== Endo-1,4-beta-xylanase 3 (XYN3) in Arabidopsis thaliana ==

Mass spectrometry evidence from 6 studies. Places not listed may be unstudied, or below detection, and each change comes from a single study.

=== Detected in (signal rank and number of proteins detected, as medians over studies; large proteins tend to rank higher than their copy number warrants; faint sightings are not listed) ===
root | rank 2700 of 7100 (4 studies, 1900 to 3100)

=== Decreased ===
8-day-old dark-grown seedlings of Arabidopsis thaliana | lon1-1 mutant vs wild type Col-0 | 1.8-fold (n=3)

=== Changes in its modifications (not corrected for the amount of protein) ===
K687 ubiquitination (K-ε-GG) (F4JG10): 10-day-old Arabidopsis thaliana seedlings | dexamethasone (10 µM, 6 h, VND7 induction) vs mock, in VND7-VP16-GR line | quantified only in VND7 DEX (n=4)